## Hif1an – Hypoxia inducible factor 1 subunit alpha inhibitor, Rattus norvegicus [B0BNG5]

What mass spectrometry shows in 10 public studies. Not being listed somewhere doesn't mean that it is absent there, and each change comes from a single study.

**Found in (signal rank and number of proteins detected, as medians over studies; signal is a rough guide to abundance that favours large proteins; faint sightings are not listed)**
  skeletal muscle; #1900 of 3400 (1 study)
  INS-1E cells; #4400 of 10000 (1 study)
  heart; #3800 of 6500 (2 studies, 3400 to 4200)
  cultured neuronal cells; #3800 of 6300 (1 study)
  left ventricle; #3700 of 5400 (1 study)
  primitive heart tube; #4900 of 7100 (1 study)
  hippocampus; #6100 of 8900 (2 studies, 5200 to 6900)

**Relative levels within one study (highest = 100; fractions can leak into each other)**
  skeletal muscle 100, lung 28, kidney 26, testis 22
  fractions of INS-1E cells: cytoplasm 100, whole 31, nucleus 4, membranes 3

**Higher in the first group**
  spontaneously hypertensive vs normotensive Wistar Kyoto rats at 30 weeks [cerebral arteries of spontaneously hypertensive rats vs cerebral arteries of Wistar Kyoto rats]: 1.7x (n=4)

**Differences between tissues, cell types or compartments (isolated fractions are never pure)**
  cytoplasm vs total lysate [Rattus norvegicus INS-1E cells]: 2.4x higher (n=3)
  membrane fraction vs total lysate [Rattus norvegicus INS-1E cells]: 15x lower (n=3)
  nucleus vs total lysate [Rattus norvegicus INS-1E cells]: 7.9x lower (n=3)
  leg muscle vs kidney [Rattus norvegicus]: 4.3x higher (n=4)